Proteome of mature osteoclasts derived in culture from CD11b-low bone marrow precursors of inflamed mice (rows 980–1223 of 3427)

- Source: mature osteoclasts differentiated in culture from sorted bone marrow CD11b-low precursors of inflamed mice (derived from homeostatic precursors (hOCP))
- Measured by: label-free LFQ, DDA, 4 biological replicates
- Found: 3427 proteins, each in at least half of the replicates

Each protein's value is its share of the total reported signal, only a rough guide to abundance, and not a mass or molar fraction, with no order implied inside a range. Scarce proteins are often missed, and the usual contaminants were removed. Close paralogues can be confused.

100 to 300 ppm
symbol	protein_id	description
Abracl	Q4KML4	Costars family protein ABRACL
Actl6a	Q9Z2N8	Actin-like protein 6A
Adh5	P28474	Alcohol dehydrogenase class-3
Agps	Q8C0I1	Alkyldihydroxyacetonephosphate synthase, peroxisomal
Aldh1b1	Q9CZS1	Aldehyde dehydrogenase X, mitochondrial
Ap2m1	P84091	AP-2 complex subunit mu
Atp5mk	Q78IK2	ATP synthase F(0) complex subunit k, mitochondrial
Banf1	O54962	Barrier-to-autointegration factor
Blvra	Q9CY64	Biliverdin reductase A
Cdc5l	Q6A068	Cell division cycle 5-like protein
Chchd2	Q9D1L0	Coiled-coil-helix-coiled-coil-helix domain-containing protein 2
Cmas	Q99KK2	N-acylneuraminate cytidylyltransferase
Cope	O89079	Coatomer subunit epsilon
Coq8a	Q60936	Atypical kinase COQ8A, mitochondrial
Coro7	Q9D2V7	Coronin-7
Cpt2	P52825	Carnitine O-palmitoyltransferase 2, mitochondrial
Crip1	P63254	Cysteine-rich protein 1
Ddx6	P54823	Probable ATP-dependent RNA helicase DDX6
Dnajc13	D4AFX7	DnaJ heat shock protein family (Hsp40) member C13
Dnm2	P39054	Dynamin-2
Dync1i2	O88487	Cytoplasmic dynein 1 intermediate chain 2
Eef1e1	Q9D1M4	Eukaryotic translation elongation factor 1 epsilon-1
Eif1a/Eif1ax	Q60872	Eukaryotic translation initiation factor 1A
Emc1	Q8C7X2	ER membrane protein complex subunit 1
Ewsr1	Q61545	RNA-binding protein EWS
Fmnl1	Q9JL26	Formin-like protein 1
Gm20431	E9PY39	Predicted gene 20431
Grb2	Q60631	Growth factor receptor-bound protein 2
H2-K1	P01901	H-2 class I histocompatibility antigen, K-B alpha chain
Hp1bp3	Q3TEA8	Heterochromatin protein 1-binding protein 3
Ifi207	E9Q3L4	Interferon activated gene 207
Inf2	Q0GNC1	Inverted formin-2
Inpp5d	Q9ES52	Phosphatidylinositol 3,4,5-trisphosphate 5-phosphatase 1
Lamtor1	Q9CQ22	Ragulator complex protein LAMTOR1
Lyn	P25911	Tyrosine-protein kinase Lyn
Map2k3	O09110	Dual specificity mitogen-activated protein kinase kinase 3
Mmut	P16332	Methylmalonyl-CoA mutase, mitochondrial
Mtch2	Q791V5	Mitochondrial carrier homolog 2
Myo18a	Q9JMH9	Unconventional myosin-XVIIIa
Nampt	Q99KQ4	Nicotinamide phosphoribosyltransferase
Ndufa7	Q9Z1P6	NADH dehydrogenase [ubiquinone] 1 alpha subcomplex subunit 7
Nmt1	O70310	Glycylpeptide N-tetradecanoyltransferase 1
Nomo1	Q6GQT9	BOS complex subunit NOMO1
Nucks1	Q80XU3	Nuclear ubiquitous casein and cyclin-dependent kinase substrate 1
Nup93	Q8BJ71	Nuclear pore complex protein Nup93
Ola1	Q9CZ30	Obg-like ATPase 1
Pabpc4	Q6PHQ9	Polyadenylate-binding protein
Pfas	Q5SUR0	Phosphoribosylformylglycinamidine synthase
Pgm2	Q7TSV4	Phosphopentomutase
Pon3	Q62087	Serum paraoxonase/lactonase 3
Prkar1a	Q9DBC7	cAMP-dependent protein kinase type I-alpha regulatory subunit
Prkcd	P28867	Protein kinase C delta type
Prpf40a	Q9R1C7	Pre-mRNA-processing factor 40 homolog A
Prrc2c	Q3TLH4	Protein PRRC2C
Psap	Q61207	Prosaposin
Rbm25	B2RY56	RNA-binding protein 25
Sar1b	Q9CQC9	Small COPII coat GTPase SAR1B
Sdf2l1	Q9ESP1	Stromal cell-derived factor 2-like protein 1
Sh3kbp1	Q8R550	SH3 domain-containing kinase-binding protein 1
Slc25a12	Q8BH59	Electrogenic aspartate/glutamate antiporter SLC25A12, mitochondrial
Slc25a24	Q8BMD8	Mitochondrial adenyl nucleotide antiporter SLC25A24
Snrnp40	Q6PE01	U5 small nuclear ribonucleoprotein 40 kDa protein
Snrpa	Q62189	U1 small nuclear ribonucleoprotein A
Spr	Q64105	Sepiapterin reductase
Sptan1	P16546	Spectrin alpha chain, non-erythrocytic 1
Sptbn1	Q62261	Spectrin beta chain, non-erythrocytic 1
Srprb	P47758	Signal recognition particle receptor subunit beta
Stx7	O70439	Syntaxin-7
Tcof1	O08784	Treacle protein
Timm50	Q9D880	Mitochondrial import inner membrane translocase subunit TIM50
Tmsb10	Q6ZWY8	Thymosin beta-10
Txndc5	Q91W90	Thioredoxin domain-containing protein 5
U2surp	Q6NV83	U2 snRNP-associated SURP motif-containing protein
Ubr4	A2AN08	E3 ubiquitin-protein ligase UBR4
Ugt1a7	Q6ZQM8	UDP-glucuronosyltransferase 1A7
Vamp3	P63024	Vesicle-associated membrane protein 3
Vapb	Q9QY76	Vesicle-associated membrane protein-associated protein B
Wasf2	Q8BH43	Actin-binding protein WASF2
Xpnpep1	Q6P1B1	Xaa-Pro aminopeptidase 1
Yars1	Q91WQ3	Tyrosine--tRNA ligase, cytoplasmic

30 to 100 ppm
symbol	accession	protein
Abcc1	O35379	Multidrug resistance-associated protein 1
Abhd12	Q99LR1	Lysophosphatidylserine lipase ABHD12
Abr	Q5SSL4	Active breakpoint cluster region-related protein
Acap2	Q6ZQK5	Arf-GAP with coiled-coil, ANK repeat and PH domain-containing protein 2
Acy1	Q99JW2	Aminoacylase-1
Ahnak2	E9PYB0	
Akr1c13	Q8VC28	Aldo-keto reductase family 1 member C13
Akr1c18	Q8K023	Aldo-keto reductase family 1 member C18
Aldh4a1	Q8CHT0	Delta-1-pyrroline-5-carboxylate dehydrogenase, mitochondrial
Aldoc	P05063	Fructose-bisphosphate aldolase C
Ankfy1	Q810B6	Rabankyrin-5
Arap1	Q4LDD4	Arf-GAP with Rho-GAP domain, ANK repeat and PH domain-containing protein 1
Ass1	P16460	Argininosuccinate synthase
Atp13a1	Q9EPE9	Endoplasmic reticulum transmembrane helix translocase
Bax	Q07813	Apoptosis regulator BAX
Bub3	Q9WVA3	Mitotic checkpoint protein BUB3
Bzw1	Q9CQC6	eIF5-mimic protein 2
Capns1	O88456	Calpain small subunit 1
Cars1	Q9ER72	Cysteine--tRNA ligase, cytoplasmic
Cc2d1a	Q8K1A6	Coiled-coil and C2 domain-containing protein 1A
Ccdc47	Q9D024	PAT complex subunit CCDC47
Ccr1	P51675	C-C chemokine receptor type 1
Cers2	Q924Z4	Ceramide synthase 2
Cisd1	Q91WS0	CDGSH iron-sulfur domain-containing protein 1
Clint1	Q99KN9	Clathrin interactor 1
Clptm1	Q8VBZ3	Putative lipid scramblase CLPTM1
Cox7a2	P48771	Cytochrome c oxidase subunit 7A2, mitochondrial
Creg1	O88668	Protein CREG1
Dazap1	Q9JII5	DAZ-associated protein 1
Ddx19a	Q61655	ATP-dependent RNA helicase DDX19A
Ddx46	Q569Z5	Probable ATP-dependent RNA helicase DDX46
Degs1	O09005	Sphingolipid delta(4)-desaturase DES1
Dglucy	Q8BH86	D-glutamate cyclase, mitochondrial
Dnaja2	Q9QYJ0	DnaJ homolog subfamily A member 2
Dnajc3	Q91YW3	DnaJ homolog subfamily C member 3
Dnmt1	P13864	DNA (cytosine-5)-methyltransferase 1
Dock10	Q8BZN6	Dedicator of cytokinesis protein 10
Dock8	Q8C147	Dedicator of cytokinesis protein 8
Dok3	Q9QZK7	Docking protein 3
Eif1b/Eif1	Q9CXU9	Eukaryotic translation initiation factor 1b
Eif3m	Q99JX4	Eukaryotic translation initiation factor 3 subunit M
Emd	O08579	Emerin
Epb41l2	O70318	Band 4.1-like protein 2
Etf1	Q8BWY3	Eukaryotic peptide chain release factor subunit 1
F13a1	Q8BH61	Coagulation factor XIII A chain
Fsip2	A2ARZ3	Fibrous sheath-interacting protein 2
Fubp3	Q3TIX6	Far upstream element (FUSE) binding protein 3
Gaa	P70699	Lysosomal alpha-glucosidase
Galm	Q8K157	Galactose mutarotase
Gdi1	P50396	Rab GDP dissociation inhibitor alpha
Get3	O54984	ATPase GET3
Gnpda1	O88958	Glucosamine-6-phosphate deaminase 1
H2-L	P01897	H-2 class I histocompatibility antigen, L-D alpha chain
Hdac1	O09106	Histone deacetylase 1
Hdhd2	Q3UGR5	Haloacid dehalogenase-like hydrolase domain-containing protein 2
Hk2	O08528	Hexokinase-2
Hk3	Q3TRM8	Hexokinase-3
Hm13	Q9D8V0	Signal peptide peptidase
Hmgcl	P38060	Hydroxymethylglutaryl-CoA lyase, mitochondrial
Hmox1	P14901	Heme oxygenase 1
Hnrnpll	Q921F4	Heterogeneous nuclear ribonucleoprotein L-like
Hnrnpr	Q8VHM5	Heterogeneous nuclear ribonucleoprotein Q
Hprt1	P00493	Hypoxanthine-guanine phosphoribosyltransferase
Hsd17b11	Q9EQ06	Estradiol 17-beta-dehydrogenase 11
Huwe1	Q7TMY8	E3 ubiquitin-protein ligase HUWE1
Ide	Q9JHR7	Insulin-degrading enzyme
Ilk	O55222	Scaffold protein ILK
Jpt1	P97825	Jupiter microtubule associated homolog 1
Lactb	Q9EP89	Serine beta-lactamase-like protein LACTB, mitochondrial
Lpcat1	Q3TFD2	Lysophosphatidylcholine acyltransferase 1
Luc7l2	Q7TNC4	Putative RNA-binding protein Luc7-like 2
Lyar	Q08288	Cell growth-regulating nucleolar protein
Man2b1	O09159	Lysosomal alpha-mannosidase
Manba	Q8K2I4	Beta-mannosidase
Map2k1	P31938	Dual specificity mitogen-activated protein kinase kinase 1
Map2k2	Q63932	Dual specificity mitogen-activated protein kinase kinase 2
Mapre2	Q8R001	Microtubule-associated protein RP/EB family member 2
Mcm2	P97310	DNA replication licensing factor MCM2
Mcm3	P25206	DNA replication licensing factor MCM3
Mcm4	P49717	DNA replication licensing factor MCM4
Mcm7	Q61881	DNA replication licensing factor MCM7
Mecr	Q9DCS3	Enoyl-[acyl-carrier-protein] reductase, mitochondrial
Mlec	Q6ZQI3	Malectin
Mov10	P23249	Putative helicase MOV-10
Mpc2	Q9D023	Mitochondrial pyruvate carrier 2
Mri1	Q9CQT1	Methylthioribose-1-phosphate isomerase
Mrps27	Q8BK72	Small ribosomal subunit protein mS27
Mrps35	Q8BJZ4	Small ribosomal subunit protein mS35
Mtarc2	Q922Q1	Mitochondrial amidoxime reducing component 2
Mtco1	P00397	Cytochrome c oxidase subunit 1
Myo1f	P70248	Unconventional myosin-If
Myo5a	Q99104	Unconventional myosin-Va
Naa50	Q6PGB6	N-alpha-acetyltransferase 50
Nans	Q99J77	N-acetylneuraminate-9-phosphate synthase
Ncln	Q8VCM8	BOS complex subunit NCLN
Ndufa12	Q7TMF3	NADH dehydrogenase [ubiquinone] 1 alpha subcomplex subunit 12
Ndufa2	Q9CQ75	NADH dehydrogenase [ubiquinone] 1 alpha subcomplex subunit 2
Ndufb5	Q9CQH3	NADH dehydrogenase [ubiquinone] 1 beta subcomplex subunit 5, mitochondrial
Ndufb6	Q3UIU2	NADH dehydrogenase [ubiquinone] 1 beta subcomplex subunit 6
Ndufb7	Q9CR61	NADH dehydrogenase [ubiquinone] 1 beta subcomplex subunit 7
Ndufb8	Q9D6J5	NADH dehydrogenase [ubiquinone] 1 beta subcomplex subunit 8, mitochondrial
Ndufc2	Q9CQ54	NADH dehydrogenase [ubiquinone] 1 subunit C2
Ndufs6	P52503	NADH dehydrogenase [ubiquinone] iron-sulfur protein 6, mitochondrial
Nfu1	Q9QZ23	NFU1 iron-sulfur cluster scaffold homolog, mitochondrial
Nnt	Q61941	NAD(P) transhydrogenase, mitochondrial
Npepps	Q11011	Puromycin-sensitive aminopeptidase
Nptn	P97300	Neuroplastin
Nup153	E9Q3G8	Nuclear pore complex protein Nup153
Nup155	Q99P88	Nuclear pore complex protein Nup155
Nup98	Q6PFD9	Nuclear pore complex protein Nup98-Nup96
Otub1	Q7TQI3	Ubiquitin thioesterase OTUB1
P4ha1	Q60715	Prolyl 4-hydroxylase subunit alpha-1
Pdap1	Q3UHX2	28 kDa heat- and acid-stable phosphoprotein
Pdcd11	Q6NS46	Protein RRP5 homolog
Pdcd5	P56812	Programmed cell death protein 5
Pdhx	Q8BKZ9	Pyruvate dehydrogenase protein X component, mitochondrial
Pdlim5	Q8CI51	PDZ and LIM domain protein 5
Pgam5	Q8BX10	Serine/threonine-protein phosphatase PGAM5, mitochondrial
Pgm1	Q9D0F9	Phosphoglucomutase-1
Pmpca	Q9DC61	Mitochondrial-processing peptidase subunit alpha
Pmpcb	Q9CXT8	Mitochondrial-processing peptidase subunit beta
Pnn	O35691	Pinin
Polr2b	Q8CFI7	DNA-directed RNA polymerase II subunit RPB2
Ppm1h	Q3UYC0	Protein phosphatase 1H
Psmd8	Q9CX56	26S proteasome non-ATPase regulatory subunit 8
Psme1	P97371	Proteasome activator complex subunit 1
Ptms	Q9D0J8	Parathymosin
Pycard	Q9EPB4	Apoptosis-associated speck-like protein containing a CARD
Rab18	P35293	Ras-related protein Rab-18
Rala	P63321	Ras-related protein Ral-A
Ralb	Q9JIW9	Ras-related protein Ral-B
Rbbp4	Q60972	Histone-binding protein RBBP4
Rbm39	Q8VH51	RNA-binding protein 39
Sae1	Q9R1T2	SUMO-activating enzyme subunit 1
Samm50	Q8BGH2	Sorting and assembly machinery component 50 homolog
Sarnp	Q9D1J3	SAP domain-containing ribonucleoprotein
Scfd1	Q8BRF7	Sec1 family domain-containing protein 1
Sdhc	Q9CZB0	Succinate dehydrogenase cytochrome b560 subunit, mitochondrial
Sec24c	G3X972	SEC24 homolog C, COPII coat complex component
Sf3a3	Q9D554	Splicing factor 3A subunit 3
Sfxn3	Q91V61	Sideroflexin-3
Sgta	Q8BJU0	Small glutamine-rich tetratricopeptide repeat-containing protein alpha
Smarca5	Q91ZW3	SWI/SNF-related matrix-associated actin-dependent regulator of chromatin subfamily A member 5
Smc1a	Q9CU62	Structural maintenance of chromosomes protein 1A
Smu1	Q3UKJ7	WD40 repeat-containing protein SMU1
Snrpb/Snrpn	P27048	Small nuclear ribonucleoprotein-associated protein B
Soat1	Q61263	Sterol O-acyltransferase 1
Srrm1	Q52KI8	Serine/arginine repetitive matrix protein 1
Srsf5	O35326	Serine/arginine-rich splicing factor 5
Suclg2	Q9Z2I8	Succinate--CoA ligase [GDP-forming] subunit beta, mitochondrial
Surf4	Q64310	Surfeit locus protein 4
Tgm2	P21981	Protein-glutamine gamma-glutamyltransferase 2
Tm9sf2	P58021	Transmembrane 9 superfamily member 2
Tm9sf3	Q9ET30	Transmembrane 9 superfamily member 3
Tmem43	Q9DBS1	Transmembrane protein 43
Tor1aip1	Q921T2	Torsin-1A-interacting protein 1
Ubqln1	Q8R317	Ubiquilin-1
Ubxn1	Q922Y1	UBX domain-containing protein 1
Usp7	Q6A4J8	Ubiquitin carboxyl-terminal hydrolase 7
Vti1b	O88384	Vesicle transport through interaction with t-SNAREs homolog 1B
Wdfy1	E9Q4P1	WD repeat and FYVE domain-containing protein 1
Wipf1	Q8K1I7	WAS/WASL-interacting protein family member 1
Xrn2	Q9DBR1	5'-3' exoribonuclease 2
Ythdf3	Q8BYK6	YTH domain-containing family protein 3